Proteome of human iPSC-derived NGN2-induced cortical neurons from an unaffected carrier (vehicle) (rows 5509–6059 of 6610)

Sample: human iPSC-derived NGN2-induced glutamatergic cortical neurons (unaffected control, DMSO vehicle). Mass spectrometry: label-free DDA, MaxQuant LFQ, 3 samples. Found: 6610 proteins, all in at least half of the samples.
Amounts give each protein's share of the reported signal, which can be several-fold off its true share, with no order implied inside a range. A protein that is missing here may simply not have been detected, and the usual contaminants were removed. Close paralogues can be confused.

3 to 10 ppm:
Protein ABHD13 (ABHD13); Ankyrin repeat- and BTB/POZ domain-containing protein 3 (ABTB3); Acyl-CoA-binding domain-containing protein 7 (ACBD7); Long-chain-fatty-acid--CoA ligase 6 (ACSL6); Adenosine deaminase (ADA); Disintegrin and metalloproteinase domain-containing protein 19 (ADAM19); Double-stranded RNA-specific editase 1 (ADARB1); Adenylate cyclase type 2 (ADCY2); Adenylate cyclase type 9 (ADCY9); Aftiphilin (AFTPH); Protein ELYS (AHCTF1); Adenylate kinase isoenzyme 5 (AK5); Proline-rich AKT1 substrate 1 (AKT1S1).
RAC-beta serine/threonine-protein kinase (AKT2); Anaphase-promoting complex subunit 5 (ANAPC5); Protein angel homolog 2 (ANGEL2); Ankyrin repeat and KH domain-containing protein 1 (ANKHD1); Serine/threonine-protein phosphatase 6 regulatory ankyrin repeat subunit C (ANKRD52); Ankyrin repeat domain-containing protein 54 (ANKRD54); Aldehyde oxidase (AOX1); AP-4 complex subunit epsilon-1 (AP4E1); AP-5 complex subunit zeta-1 (AP5Z1); DCC-interacting protein 13-beta (APPL2); Rho GTPase-activating protein 12 (ARHGAP12); Rho GTPase-activating protein 33 (ARHGAP33); Rho GTPase-activating protein 39 (ARHGAP39).
Rho guanine nucleotide exchange factor 10-like protein (ARHGEF10L); Rho guanine nucleotide exchange factor 6 (ARHGEF6); Ankyrin repeat and SOCS box protein 6 (ASB6); ASNSD1 upstream open reading frame protein (ASDURF); ATPase family AAA domain-containing protein 3B (ATAD3B); Autophagy-related protein 9A (ATG9A); V-type proton ATPase 116 kDa subunit a 2 (ATP6V0A2); Beta-1,4-galactosyltransferase 4 (B4GALT4); Transcription regulator protein BACH2 (BACH2); BAG family molecular chaperone regulator 4 (BAG4); Protein bicaudal D homolog 2 (BICD2); Biogenesis of lysosome-related organelles complex 1 subunit 1 (BLOC1S1); Bridge-like lipid transfer protein family member 1 (BLTP1).
Ribosome biogenesis protein BMS1 homolog (BMS1); BCL2/adenovirus E1B 19 kDa protein-interacting protein 3 (BNIP3); BLOC-1-related complex subunit 6 (BORCS6); 18S rRNA (guanine-N(7))-methyltransferase (BUD23); UPF0235 protein C15orf40 (C15orf40); UPF0449 protein C19orf25 (C19orf25); Uncharacterized protein C19orf47 (C19orf47); Glycoprotein-N-acetylgalactosamine 3-beta-galactosyltransferase 1 (C1GALT1); Complement C1q tumor necrosis factor-related protein 4 (C1QTNF4); Ashwin (C2orf49); Uncharacterized protein C3orf38 (C3orf38); UPF0461 protein C5orf24 (C5orf24); Bombesin receptor-activated protein C6orf89 (C6orf89).
Calcium-binding protein 39-like (CAB39L); VWFA and cache domain-containing protein 1 (CACHD1); Cullin-associated NEDD8-dissociated protein 2 (CAND2); Soluble calcium-activated nucleotidase 1 (CANT1); N-acetylneuraminate (7)9-O-acetyltransferase (CASD1); Caspase-9 (CASP9); Coiled-coil domain-containing protein 97 (CCDC97); Cyclin-L1 (CCNL1); Cyclin-Y-like protein 1 (CCNYL1); CD2-associated protein (CD2AP); CD320 antigen (CD320); Membrane cofactor protein (CD46); HLA class II histocompatibility antigen gamma chain (CD74).
Translation initiation factor eIF2 assembly protein (CDC123); Cyclin-dependent kinase 12 (CDK12); Cyclin-dependent kinase 14 (CDK14); Cyclin-dependent kinase 16 (CDK16); Cyclin-dependent kinase 7 (CDK7); CUGBP Elav-like family member 4 (CELF4); Cadherin EGF LAG seven-pass G-type receptor 2 (CELSR2); Centrosomal protein 43 (CEP43); Ceramide synthase 4 (CERS4); Cilia- and flagella-associated protein 298 (CFAP298); Cilia- and flagella-associated protein 36 (CFAP36); Carbohydrate sulfotransferase 8 (CHST8); Protein capicua homolog (CIC).
Polyribonucleotide 5'-hydroxyl-kinase Clp1 (CLP1); Calsyntenin-2 (CLSTN2); Clavesin-1 (CLVS1); COX assembly mitochondrial protein 2 homolog (CMC2); Nuclear envelope phosphatase-regulatory subunit 1 (CNEP1R1); Connector enhancer of kinase suppressor of ras 2 (CNKSR2); Cytochrome c oxidase assembly factor 5 (COA5); Conserved oligomeric Golgi complex subunit 8 (COG8); Coilin (COIL); Collagen alpha-1(V) chain (COL5A1); COMM domain-containing protein 6 (COMMD6); Ubiquinone biosynthesis O-methyltransferase, mitochondrial (COQ3); Cytochrome c oxidase assembly protein COX19 (COX19).
Carnitine O-palmitoyltransferase 1, liver isoform (CPT1A); Ceramide-1-phosphate transfer protein (CPTP); Cytokine receptor-like factor 3 (CRLF3); Casein kinase I isoform gamma-2 (CSNK1G2); CTD nuclear envelope phosphatase 1 (CTDNEP1); Copper homeostasis protein cutC homolog (CUTC); Cytochrome b5 reductase 4 (CYB5R4); Cysteine and histidine-rich protein 1 (CYHR1); Cytochrome P450 20A1 (CYP20A1); Dachshund homolog 1 (DACH1); Death-associated protein 1 (DAP); DDB1- and CUL4-associated factor 1 (DCAF1); DDB1- and CUL4-associated factor 13 (DCAF13).
DDB1- and CUL4-associated factor 16 (DCAF16); Discoidin, CUB and LCCL domain-containing protein 2 (DCBLD2); Probable ATP-dependent RNA helicase DDX28 (DDX28); Probable ATP-dependent RNA helicase DDX49 (DDX49); ATP-dependent RNA helicase DDX54 (DDX54); C-myc promoter-binding protein (DENND4A); DNA fragmentation factor subunit beta (DFFB); Diacylglycerol kinase alpha (DGKA); Dehydrogenase/reductase SDR family member 11 (DHRS11); Dehydrogenase/reductase SDR family member 4 (DHRS4/DHRS4L2/DHRS4L1); Dimethyladenosine transferase (DIMT1); Dystrophia myotonica WD repeat-containing protein (DMWD); Dynein axonemal assembly factor 5 (DNAAF5).
Dynein axonemal assembly factor 9 (DNAAF9); DnaJ homolog subfamily C member 17 (DNAJC17); DNL-type zinc finger protein (DNLZ); Deoxynucleotidyltransferase terminal-interacting protein 2 (DNTTIP2); Dedicator of cytokinesis protein 6 (DOCK6); Desmoglein-2 (DSG2); Dual specificity protein phosphatase 23 (DUSP23); Segment polarity protein dishevelled homolog DVL-1 (DVL1/DVL1P1); Receptor-binding cancer antigen expressed on SiSo cells (EBAG9); Protein ecdysoneless homolog (ECD); Polycomb protein EED (EED); Ephrin-A5 (EFNA5); Probable RNA-binding protein EIF1AD (EIF1AD).
Eukaryotic translation initiation factor 4E type 3 (EIF4E3); Engulfment and cell motility protein 1 (ELMO1); Elongator complex protein 3 (ELP3); EMILIN-1 (EMILIN1); Ectonucleoside triphosphate diphosphohydrolase 4 (ENTPD4); EGF domain-specific O-linked N-acetylglucosamine transferase (EOGT); Bifunctional epoxide hydrolase 2 (EPHX2); Epidermal growth factor receptor kinase substrate 8 (EPS8); GTPase Era, mitochondrial (ERAL1); General transcription and DNA repair factor IIH helicase subunit XPD (ERCC2); General transcription and DNA repair factor IIH helicase/translocase subunit XPB (ERCC3); Ethanolamine kinase 2 (ETNK2); Exocyst complex component 6 (EXOC6).
Protein phosphatase EYA3 (EYA3); Fatty-acid amide hydrolase 1 (FAAH); Fanconi anemia core complex-associated protein 100 (FAAP100); Fas apoptotic inhibitory molecule 1 (FAIM); Protein FAM131B (FAM131B); Protein FAM8A1 (FAM8A1); F-box/LRR-repeat protein 20 (FBXL20); F-box only protein 42 (FBXO42); F-box only protein 7 (FBXO7); F-BAR and double SH3 domains protein 2 (FCHSD2); Adrenodoxin, mitochondrial (FDX1); Tyrosine-protein kinase Fer (FER); FYVE, RhoGEF and PH domain-containing protein 1 (FGD1).
Fibroblast growth factor 2 (FGF2); Four and a half LIM domains protein 3 (FHL3); Leucine-rich repeat transmembrane protein FLRT3 (FLRT3); Folliculin-interacting protein 2 (FNIP2); FERM domain-containing protein 5 (FRMD5); tRNA (cytidine(32)/guanosine(34)-2'-O)-methyltransferase (FTSJ1); GRB2-associated-binding protein 1 (GAB1); Polypeptide N-acetylgalactosaminyltransferase 17 (GALNT17); 2-amino-3-ketobutyrate coenzyme A ligase, mitochondrial (GCAT); Gem-associated protein 6 (GEMIN6); Glycerol kinase (GK/GK3); G kinase-anchoring protein 1 (GKAP1); Glucocorticoid-induced transcript 1 protein (GLCCI1).
Glucosamine-6-phosphate deaminase 2 (GNPDA2); N-acetylglucosamine-1-phosphotransferase subunits alpha/beta (GNPTAB); N-acetylglucosamine-1-phosphotransferase subunit gamma (GNPTG); Glutathione peroxidase 7 (GPX7); GRAM domain-containing protein 4 (GRAMD4); G protein-coupled receptor kinase 6 (GRK6); Metabotropic glutamate receptor 2 (GRM2); GrpE protein homolog 2, mitochondrial (GRPEL2); Glutathione S-transferase C-terminal domain-containing protein (GSTCD); General transcription factor IIH subunit 1 (GTF2H1); General transcription factor IIH subunit 2-like protein (GTF2H2C/GTF2H2); Hydroxyacylglutathione hydrolase-like protein (HAGHL); Potassium/sodium hyperpolarization-activated cyclic nucleotide-gated channel 4 (HCN4).
Histone deacetylase 4 (HDAC4); Lymphoid-specific helicase (HELLS); Hypermethylated in cancer 2 protein (HIC2); Hexokinase-2 (HK2); Abasic site processing protein HMCES (HMCES); High mobility group protein 20A (HMG20A); Checkpoint protein HUS1 (HUS1); Putative hydroxypyruvate isomerase (HYI); Intercellular adhesion molecule 1 (ICAM1); Intraflagellar transport protein 140 homolog (IFT140); Immunoglobulin superfamily member 1 (IGSF1); Interleukin-1 receptor accessory protein (IL1RAP); U3 small nucleolar ribonucleoprotein protein IMP3 (IMP3).
Protein IMPACT (IMPACT); SOSS complex subunit C (INIP); Insulin receptor (INSR); Importin-13 (IPO13); Ras GTPase-activating-like protein IQGAP2 (IQGAP2); E3 ubiquitin-protein ligase Itchy homolog (ITCH); Protein jagged-1 (JAG1); Protein jagged-2 (JAG2); Janus kinase and microtubule-interacting protein 2 (JAKMIP2); Kazrin (KAZN); Potassium channel subfamily K member 10 (KCNK10); Potassium voltage-gated channel subfamily KQT member 2 (KCNQ2); Lysine-specific histone demethylase 2 (KDM1B).
Lysine-specific demethylase 4A (KDM4A); Lysine-specific demethylase 4B (KDM4B); Lysine-specific demethylase 5B (KDM5B); Kelch domain-containing protein 4 (KLHDC4); Kelch-like protein 7 (KLHL7); KRR1 small subunit processome component homolog (KRR1); Protein KTI12 homolog (KTI12); Purine nucleoside phosphorylase LACC1 (LACC1); Endoribonuclease LACTB2 (LACTB2); Laminin subunit alpha-4 (LAMA4); Xylosyl- and glucuronyltransferase LARGE1 (LARGE1); La-related protein 7 (LARP7); LETM1 domain-containing protein 1 (LETMD1).
Leucine-rich repeat LGI family member 2 (LGI2); DNA ligase 4 (LIG4); Lon protease homolog 2, peroxisomal (LONP2); LON peptidase N-terminal domain and RING finger protein 2 (LONRF2); Leucine-rich repeat and fibronectin type III domain-containing protein 1 (LRFN1); Low-density lipoprotein receptor-related protein 8 (LRP8); Volume-regulated anion channel subunit LRRC8D (LRRC8D); Cell growth-regulating nucleolar protein (LYAR); LYR motif-containing protein 1 (LYRM1); Lysosomal-trafficking regulator (LYST); Leucine zipper transcription factor-like protein 1 (LZTFL1); Putative nucleotidyltransferase MAB21L1 (MAB21L1); Macrophage immunometabolism regulator (MACIR).
Protein MAL2 (MAL2); Mitogen-activated protein kinase kinase kinase 12 (MAP3K12); C-Jun-amino-terminal kinase-interacting protein 2 (MAPK8IP2); Mitogen-activated protein kinase 9 (MAPK9); E3 ubiquitin-protein ligase MARCHF6 (MARCHF6); Muscleblind-like protein 2 (MBNL2); Methylmalonyl-CoA epimerase, mitochondrial (MCEE); Magnesium-dependent phosphatase 1 (MDP1); Chromatin modification-related protein MEAF6 (MEAF6); Mediator of RNA polymerase II transcription subunit 11 (MED11); Mediator of RNA polymerase II transcription subunit 23 (MED23); Mediator of RNA polymerase II transcription subunit 7 (MED7); Multiple epidermal growth factor-like domains protein 8 (MEGF8).
Multiple epidermal growth factor-like domains protein 9 (MEGF9); Homeobox protein Meis2 (MEIS2/MEIS1); 7SK snRNA methylphosphate capping enzyme (MEPCE); Protein N-lysine methyltransferase METTL21A (METTL21A); rRNA N(6)-adenosine-methyltransferase METTL5 (METTL5); Major facilitator superfamily domain-containing protein 6 (MFSD6); E3 ubiquitin-protein ligase MIB1 (MIB1); Calcium uptake protein 2, mitochondrial (MICU2); E3 ubiquitin-protein ligase Midline-1 (MID1); Ubiquitin carboxyl-terminal hydrolase MINDY-2 (MINDY2); Protein ENL (MLLT1); Matrix metalloproteinase-15 (MMP15); Mortality factor 4-like protein 2 (MORF4L2).
Motile sperm domain-containing protein 3 (MOSPD3); rRNA methyltransferase 3, mitochondrial (MRM3); Large ribosomal subunit protein bL35m (MRPL35); Myocardin-related transcription factor B (MRTFB); DNA mismatch repair protein Msh3 (MSH3); NADH-ubiquinone oxidoreductase chain 1 (MT-ND1); Metastasis-associated protein MTA3 (MTA3); Transcription termination factor 4, mitochondrial (MTERF4); 5-formyltetrahydrofolate cyclo-ligase (MTHFS); Myotubularin-related protein 12 (MTMR12); Phosphatidylinositol-3,5-bisphosphate 3-phosphatase MTMR14 (MTMR14); Phosphatidylinositol-3,5-bisphosphate 3-phosphatase MTMR3 (MTMR3); Methionine synthase (MTR).
NEDD4-binding protein 2 (N4BP2); N-alpha-acetyltransferase 40 (NAA40); SOSS complex subunit B1 (NABP2); Neurocan core protein (NCAN); NCK-interacting protein with SH3 domain (NCKIPSD); Nucleoporin NDC1 (NDC1); Bifunctional heparan sulfate N-deacetylase/N-sulfotransferase 1 (NDST1); NADH dehydrogenase (ubiquinone) complex I, assembly factor 6 (NDUFAF6); Protein arginine methyltransferase NDUFAF7, mitochondrial (NDUFAF7); Serine/threonine-protein kinase Nek3 (NEK3); NF-kappa-B inhibitor beta (NFKBIB); Nuclear factor related to kappa-B-binding protein (NFRKB); Neuroguidin (NGDN).
Sodium/potassium-transporting ATPase subunit beta-1-interacting protein 3 (NKAIN3); Nucleoside diphosphate kinase homolog 7 (NME7); Nicotinamide/nicotinic acid mononucleotide adenylyltransferase 2 (NMNAT2); NmrA-like family domain-containing protein 1 (NMRAL1); Glycylpeptide N-tetradecanoyltransferase 2 (NMT2); Nucleolar complex protein 4 homolog (NOC4L); Nucleolar protein 3 (NOL3); Nucleolar protein 16 (NOP16); NOP protein chaperone 1 (NOPCHAP1); Atrial natriuretic peptide receptor 2 (NPR2); Nuclear receptor-binding factor 2 (NRBF2); 28S rRNA (cytosine-C(5))-methyltransferase (NSUN5); NEDD8 ultimate buster 1 (NUB1).
Uridine diphosphate glucose pyrophosphatase NUDT14 (NUDT14); Acyl-coenzyme A diphosphatase NUDT19 (NUDT19); Kinetochore protein Nuf2 (NUF2); Protein numb homolog (NUMB); Neuronal tyrosine-phosphorylated phosphoinositide-3-kinase adapter 2 (NYAP2); Obscurin-like protein 1 (OBSL1); 2-oxoglutarate dehydrogenase-like, mitochondrial (OGDHL); OTU domain-containing protein 4 (OTUD4); Proteasomal ATPase-associated factor 1 (PAAF1); PPP2R1A-PPP2R2A-interacting phosphatase regulator 1 (PABIR1); Partitioning defective 3 homolog (PARD3); Presenilin-associated rhomboid-like protein, mitochondrial (PARL); Beta-parvin (PARVB).
PRKC apoptosis WT1 regulator protein (PAWR); Pterin-4-alpha-carbinolamine dehydratase (PCBD1); Protocadherin-9 (PCDH9); Protocadherin alpha-12 (PCDHA12); Programmed cell death protein 2-like (PDCD2L); 3',5'-cyclic-AMP phosphodiesterase 4D (PDE4D); Plasmanylethanolamine desaturase 1 (PEDS1); Peroxisomal ATPase PEX1 (PEX1); Peroxisomal membrane protein PEX13 (PEX13); 6-phosphofructo-2-kinase/fructose-2,6-bisphosphatase 2 (PFKFB2); CDP-diacylglycerol--glycerol-3-phosphate 3-phosphatidyltransferase, mitochondrial (PGS1); Phosphatase and actin regulator 3 (PHACTR3); Phagosome assembly factor 1 (PHAF1).
PHD finger protein 1 (PHF1); Lysine-specific demethylase PHF2 (PHF2); PHD finger protein 23 (PHF23); Phosphorylase b kinase gamma catalytic chain, liver/testis isoform (PHKG2); GPI ethanolamine phosphate transferase 2, catalytic subunit (PIGG); Phosphatidylinositol N-acetylglucosaminyltransferase subunit H (PIGH); GPI alpha-1,4-mannosyltransferase I, stabilizing subunit (PIGX); Phosphatidylinositol 4,5-bisphosphate 3-kinase catalytic subunit delta isoform (PIK3CD); Serine/threonine-protein kinase N2 (PKN2); Cytosolic phospholipase A2 beta (PLA2G4B/JMJD7); 1-phosphatidylinositol 4,5-bisphosphate phosphodiesterase eta-1 (PLCH1); Pleckstrin homology domain-containing family A member 8 (PLEKHA8/PLEKHA8P1); Pleckstrin homology domain-containing family F member 1 (PLEKHF1).
Procollagen-lysine,2-oxoglutarate 5-dioxygenase 2 (PLOD2); RNA-binding protein PNO1 (PNO1); Patatin-like phospholipase domain-containing protein 4 (PNPLA4); Pogo transposable element with KRAB domain (POGK); DNA polymerase alpha subunit B (POLA2); DNA polymerase delta catalytic subunit (POLD1); DNA polymerase subunit gamma-2 (POLG2); DNA-directed RNA polymerase I subunit RPA49 (POLR1E); DNA-directed RNA polymerase III subunit RPC4 (POLR3D); Protein O-mannosyl-transferase 1 (POMT1); Protein O-mannosyl-transferase 2 (POMT2); Suppressor of SWI4 1 homolog (PPAN); Liprin-beta-1 (PPFIBP1).
Peptidyl-prolyl cis-trans isomerase E (PPIE); Protein phosphatase 1 regulatory subunit 12B (PPP1R12B); Protein phosphatase 1 regulatory subunit 37 (PPP1R37); Phosphatidylinositol 3,4,5-trisphosphate-dependent Rac exchanger 1 protein (PREX1); Prickle-like protein 2 (PRICKLE2); Protein kinase C gamma type (PRKCG); Serine/threonine-protein kinase D2 (PRKD2); cAMP-dependent protein kinase catalytic subunit PRKX (PRKX/PRKY); Protein arginine N-methyltransferase 3 (PRMT3); Protein arginine N-methyltransferase 7 (PRMT7); Protein arginine N-methyltransferase 9 (PRMT9); Ribose-phosphate pyrophosphokinase 2 (PRPS2); Protein prenyltransferase alpha subunit repeat-containing protein 1 (PTAR1).
Prostaglandin reductase 2 (PTGR2); Prostaglandin reductase 3 (PTGR3); Receptor-type tyrosine-protein phosphatase eta (PTPRJ); Receptor-type tyrosine-protein phosphatase zeta (PTPRZ1); Peptidyl-tRNA hydrolase (PTRH1); PX domain-containing protein kinase-like protein (PXK); R3H and coiled-coil domain-containing protein 1 (R3HCC1); Ras-related protein Rab-39A (RAB39A); Rab-3A-interacting protein (RAB3IP); Ras-related protein Rab-9A (RAB9A); Rab9 effector protein with kelch motifs (RABEPK); Cell cycle checkpoint protein RAD1 (RAD1); Retinoblastoma-associated protein (RB1).
E3 ubiquitin-protein ligase RBBP6 (RBBP6); RanBP-type and C3HC4-type zinc finger-containing protein 1 (RBCK1); Putative RNA-binding protein 15B (RBM15B); RCC1 and BTB domain-containing protein 1 (RCBTB1); RCC1 and BTB domain-containing protein 2 (RCBTB2); CAAX prenyl protease 2 (RCE1); REST corepressor 1 (RCOR1); Receptor expression-enhancing protein 3 (REEP3); Reticulophagy regulator 1 (RETREG1); Replication factor C subunit 1 (RFC1); Ral guanine nucleotide dissociation stimulator-like 2 (RGL2); Repulsive guidance molecule A (RGMA); Chaperone Ric-8B (RIC8B).
Regulating synaptic membrane exocytosis protein 2 (RIMS2); E3 ubiquitin-protein ligase RING1 (RING1); Ribonuclease H2 subunit A (RNASEH2A); Ribonuclease T2 (RNASET2); E3 ubiquitin-protein ligase RNF113A (RNF113A); E3 ubiquitin-protein ligase RNF123 (RNF123); E3 ubiquitin-protein ligase RNF130 (RNF130); E3 ubiquitin-protein ligase RNF220 (RNF220); E3 ubiquitin-protein ligase RNF31 (RNF31); E3 ubiquitin-protein ligase RNF34 (RNF34); Ribose-5-phosphate isomerase (RPIA); Pseudouridylate synthase RPUSD2 (RPUSD2); Ribosome biogenesis regulatory protein homolog (RRS1).
Lysine-specific demethylase 9 (RSBN1); Serine/Arginine-related protein 53 (RSRC1); RWD domain-containing protein 2A (RWDD2A); RING1 and YY1-binding protein (RYBP); SANT and BTB domain regulator of class switch recombination (SANBR); Histone deacetylase complex subunit SAP130 (SAP130); Protein strawberry notch homolog 1 (SBNO1); Scavenger receptor class B member 1 (SCARB1); Sodium channel protein type 2 subunit alpha (SCN2A); Serine dehydratase-like (SDSL); Vesicle-trafficking protein SEC22a (SEC22A); Selenoprotein K (SELENOK); Selenoprotein N (SELENON).
Semaphorin-4G (SEMA4G); O-phosphoseryl-tRNA(Sec) selenium transferase (SEPSECS); Protein SERAC1 (SERAC1); Serpin B8 (SERPINB8); Histone-lysine N-methyltransferase SETDB1 (SETDB1); Secreted frizzled-related protein 2 (SFRP2); Sideroflexin-2 (SFXN2); Sideroflexin-4 (SFXN4); Sideroflexin-5 (SFXN5); Beta-sarcoglycan (SGCB); Delta-sarcoglycan (SGCD); Small G protein signaling modulator 2 (SGSM2); SH3 domain-containing kinase-binding protein 1 (SH3KBP1).
SH3 and multiple ankyrin repeat domains protein 2 (SHANK2); SHC-transforming protein 2 (SHC2); SH2 domain-containing adapter protein F (SHF); Serine/threonine-protein kinase SIK3 (SIK3); Paired amphipathic helix protein Sin3b (SIN3B); NAD-dependent protein deacetylase sirtuin-1 (SIRT1); Reduced folate transporter (SLC19A1); Excitatory amino acid transporter 4 (SLC1A6); Sodium-dependent phosphate transporter 1 (SLC20A1); Peroxisomal membrane protein PMP34 (SLC25A17); Solute carrier family 25 member 32 (SLC25A32); Mitochondrial glutathione transporter SLC25A40 (SLC25A40); Long-chain fatty acid transport protein 1 (SLC27A1).
Proton-coupled zinc antiporter SLC30A5 (SLC30A5); CMP-sialic acid transporter (SLC35A1); Solute carrier family 38 member 10 (SLC38A10); Schlafen family member 5 (SLFN5); SLIT and NTRK-like protein 5 (SLITRK5); Pre-mRNA-splicing factor SLU7 (SLU7); Ribosome biogenesis protein SLX9 homolog (SLX9); SWI/SNF-related matrix-associated actin-dependent regulator of chromatin subfamily A member 2 (SMARCA2); Guanine nucleotide exchange protein SMCR8 (SMCR8); Telomerase-binding protein EST1A (SMG6); Cyclic GMP-AMP phosphodiesterase SMPDL3A (SMPDL3A); Beta-2-syntrophin (SNTB2); Sorting nexin-16 (SNX16).
Sorting nexin-29 (SNX29); Sorbin and SH3 domain-containing protein 1 (SORBS1); Spermatogenesis-associated protein 20 (SPATA20); Kunitz-type protease inhibitor 2 (SPINT2); Sterol regulatory element-binding protein 2 (SREBF2); Protein SSXT (SS18); CMP-N-acetylneuraminate-beta-galactosamide-alpha-2,3-sialyltransferase 1 (ST3GAL1); Beta-galactoside alpha-2,6-sialyltransferase 1 (ST6GAL1); Alpha-N-acetylneuraminate alpha-2,8-sialyltransferase ST8SIA3 (ST8SIA3); StAR-related lipid transfer protein 3 (STARD3); StAR-related lipid transfer protein 7, mitochondrial (STARD7); Syntaxin-16 (STX16); Syntaxin-17 (STX17).
Syntaxin-binding protein 3 (STXBP3); SUN domain-containing ossification factor (SUCO); Sin3 histone deacetylase corepressor complex component SDS3 (SUDS3); Extracellular sulfatase Sulf-2 (SULF2); Surfeit locus protein 2 (SURF2); Polycomb protein SUZ12 (SUZ12); Synaptotagmin-6 (SYT6); SUZ RNA-binding domain-containing (SZRD1); TGF-beta-activated kinase 1 and MAP3K7-binding protein 3 (TAB3); Transforming acidic coiled-coil-containing protein 1 (TACC1); Transcriptional adapter 1 (TADA1); TAF5-like RNA polymerase II p300/CBP-associated factor-associated factor 65 kDa subunit 5L (TAF5L); Transcription initiation factor TFIID subunit 9 (TAF9).
Threonine--tRNA ligase 2, cytoplasmic (TARS3); TBC1 domain family member 14 (TBC1D14); Transcription factor 20 (TCF20); Transcription factor 4 (TCF4); G/T mismatch-specific thymine DNA glycosylase (TDG); Tyrosyl-DNA phosphodiesterase 2 (TDP2); Teneurin-2 (TENM2); THAP domain-containing protein 11 (THAP11); Thrombospondin-4 (THBS4); Thiamine-triphosphatase (THTPA); Metalloproteinase inhibitor 1 (TIMP1); Transmembrane and coiled-coil domain-containing protein 3 (TMCO3); Transmembrane protein 100 (TMEM100).
Transmembrane protein 130 (TMEM130); Transmembrane protein 200A (TMEM200A); Trinucleotide repeat-containing gene 6B protein (TNRC6B); TOM1-like protein 1 (TOM1L1); DNA topoisomerase 3-beta-1 (TOP3B); Torsin-2A (TOR2A); Torsin-3A (TOR3A); Trophoblast glycoprotein-like (TPBGL); Tubulin polyglutamylase complex subunit 2 (TPGS2); Thiopurine S-methyltransferase (TPMT); Translocating chain-associated membrane protein 1 (TRAM1); Trafficking protein particle complex subunit 14 (TRAPPC14); Trafficking protein particle complex subunit 2B (TRAPPC2B/TRAPPC2).
TP53-regulated inhibitor of apoptosis 1 (TRIAP1); E3 ubiquitin-protein ligase TRIM13 (TRIM13); E3 ubiquitin-protein ligase TRIM21 (TRIM21); Zinc finger protein RFP (TRIM27); Pre-rRNA-processing protein TSR2 homolog (TSR2); Tetratricopeptide repeat protein 33 (TTC33); Tetratricopeptide repeat protein 9B (TTC9B); Golgi apparatus membrane protein TVP23 homolog C (TVP23C/TVP23B); Thioredoxin domain-containing protein 16 (TXNDC16); Ubiquitin-conjugating enzyme E2 G2 (UBE2G2); E3 ubiquitin-protein ligase UBR2 (UBR2); Serine/threonine-protein kinase ULK3 (ULK3); Nucleolar pre-ribosomal-associated protein 1 (URB1).
Unhealthy ribosome biogenesis protein 2 homolog (URB2); Ubiquitin carboxyl-terminal hydrolase 20 (USP20); U3 small nucleolar RNA-associated protein 15 homolog (UTP15); U3 small nucleolar RNA-associated protein 4 homolog (UTP4); Vesicle-associated membrane protein 3 (VAMP3); Tubulinyl-Tyr carboxypeptidase 1 (VASH1); Protein N-lysine methyltransferase METTL21D (VCPKMT); Vacuolar ATPase assembly protein VMA12 (VMA12); Vacuolar ATPase assembly protein VMA22 (VMA22); Pantetheine hydrolase VNN2 (VNN2); Vacuolar protein sorting-associated protein 37D (VPS37D); WASH complex subunit 2C (WASHC2C); Wolframin (WFS1).
NEDD4-like E3 ubiquitin-protein ligase WWP1 (WWP1); NEDD4-like E3 ubiquitin-protein ligase WWP2 (WWP2); Exportin-6 (XPO6); 5'-3' exoribonuclease 1 (XRN1); Ubiquitin thioesterase OTU1 (YOD1); Protein yippee-like 5 (YPEL5); Zinc finger CCHC domain-containing protein 8 (ZCCHC8); Palmitoyltransferase ZDHHC6 (ZDHHC6); Protein zer-1 homolog (ZER1); AN1-type zinc finger protein 5 (ZFAND5); Zinc finger protein 330 (ZNF330); Zinc finger protein 423 (ZNF423); Zinc finger protein 512B (ZNF512B).
Zinc finger protein 687 (ZNF687); Zinc finger protein 738 (ZNF738); E3 ubiquitin-protein ligase ZNRF1 (ZNRF1); E3 ubiquitin-protein ligase ZNRF2 (ZNRF2); Zinc finger and SCAN domain-containing protein 18 (ZSCAN18).